THF1 – Protein THYLAKOID FORMATION 1, chloroplastic, Arabidopsis thaliana [Q9SKT0]

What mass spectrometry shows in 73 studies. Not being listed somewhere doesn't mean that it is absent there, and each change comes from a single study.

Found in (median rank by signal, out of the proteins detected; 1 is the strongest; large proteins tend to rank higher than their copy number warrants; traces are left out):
  seedling (Arabidopsis thaliana with Actinacidiphila bryophytorum) [no. 160 of 2400 (1 study)]
  seedling (Arabidopsis thaliana with Actinacidiphila cocklensis) [no. 180 of 2400 (1 study)]
  rosette [no. 230 of 3100 (4 studies, 170 to 550)]
  whole plant [no. 290 of 4600 (5 studies, 120 to 1600)]
  leaf [no. 210 of 2100 (17 studies, middle half 180 to 340)]
  shoot [no. 360 of 4400 (5 studies, 130 to 640)]
  seedling [no. 440 of 3800 (21 studies, middle half 280 to 1000)]
  leaf epidermis (Arabidopsis thaliana with Fusarium graminearum) [no. 640 of 3600 (1 study)]
  leaf epidermis [no. 660 of 3700 (1 study)]
  seed [no. 740 of 1400 (3 studies, 730 to 940)]
  dry seed [no. 1100 of 2800 (1 study)]
  cell suspension culture [no. 2000 of 4800 (1 study)]
  root [no. 2500 of 7100 (4 studies, 1300 to 3200)]
  mature pollen [no. 1800 of 3700 (1 study)]

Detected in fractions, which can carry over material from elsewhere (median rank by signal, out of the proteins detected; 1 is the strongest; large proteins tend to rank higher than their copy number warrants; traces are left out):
  shoot, thylakoids [no. 84 of 2600 (1 study)]
  chloroplasts [no. 92 of 2000 (2 studies, 90 to 94)]
  rosette, apoplast [no. 86 of 820 (1 study)]
  thylakoid, stroma lamellae [no. 73 of 410 (1 study)]
  leaf, thylakoid membranes [no. 140 of 1100 (3 studies, 100 to 160)]
  leaf, membranes [no. 180 of 1500 (1 study)]
  leaf, chloroplasts [no. 340 of 1400 (1 study)]
  leaf, cell wall [no. 510 of 2300 (1 study)]
  seed, monosomes [no. 1100 of 6300 (1 study)]

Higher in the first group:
  dry seeds of Arabidopsis thaliana | YFP-AFP2 overexpression vs dwa1 dwa2 double mutant, both in dwa1 dwa2 background | 2.2x (n=3)
  whole seedlings of Arabidopsis thaliana Col-0 grown 3 days in the dark | 12 h white light vs 0 h (etiolated) | 1.8x (n=3)
  whole seedlings of Arabidopsis thaliana Col-0 grown 3 days in the dark | 24 h white light vs 0 h (etiolated) | 3.9x (n=3)
  whole seedlings of Arabidopsis thaliana Col-0 grown 3 days in the dark | 48 h white light vs 0 h (etiolated) | 5.9x (n=3)
  whole seedlings of Arabidopsis thaliana Col-0 grown 3 days in the dark | 72 h white light vs 0 h (etiolated) | 8.4x (n=3)
  whole seedlings of Arabidopsis thaliana Col-0 grown 3 days in the dark | 96 h white light vs 0 h (etiolated) | 6.9x (n=3)
  Arabidopsis thaliana cell suspension cultures | light-grown vs dark-grown | 3.5x (n=4)

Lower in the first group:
  endogenous peptides extracted from leaves of 6-week-old Arabidopsis thaliana plants | top1top2 double knockout vs wild type Col-0 | 3.2x (n=3)
  seedlings of Arabidopsis thaliana Col-0 | gun1-101 clpc1 double mutant (20 days) vs wild type (11 days) | 1.9x (n=3)
  3-day-old Arabidopsis thaliana seedlings | bpg2 mutant with heterozygous uS10c deletion vs wild type | 1.8x (n=3)
  seedlings of Arabidopsis thaliana Col-0 | 150 mM NaCl for 2 days vs untreated, in Col-0 | 1.8x (n=3)
  rof1 rof2 double mutant Arabidopsis thaliana seedlings vs wild-type Arabidopsis thaliana seedlings | rof1 rof2 double mutant vs wild type, both at 22 °C | 2.2x (n=3)
  6-day-old Arabidopsis thaliana Col-0 seedlings | lincomycin vs untreated, in Col-0 | 21x (n=3)
  6-day-old Arabidopsis thaliana gun1-102 mutant seedlings | lincomycin vs untreated, in gun1-102 mutant | 25x (n=3)
  whole Arabidopsis thaliana plants | var1-1 mutant vs wild type, at 22 °C | 1.6x (n=3)
  whole Arabidopsis thaliana plants | var1-1 mutant vs wild type, under cold stress at 12 °C | 2.4x (n=3)
  Arabidopsis thaliana Col-0 plants | nitrogen starvation vs control with nitrogen | 2.4x (n=4)
  Arabidopsis thaliana plants | nitrogen starvation vs control with nitrogen, in atg5 knockout | 3x (n=4)
  Arabidopsis thaliana plants | nitrogen starvation vs control with nitrogen, in atg7 knockout | 3.2x (n=4)
  Arabidopsis thaliana plants | nitrogen starvation vs control with nitrogen, in atg8 nine-gene mutant | 3x (n=4)

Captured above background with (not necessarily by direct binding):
  streptavidin pull-downs from Arabidopsis thaliana seedlings expressing RGA-TurboID vs streptavidin pull-downs from Arabidopsis thaliana seedlings expressing GFP-TurboID | RGA-TurboID pull-down vs GFP-TurboID control | 2.3x (n=3)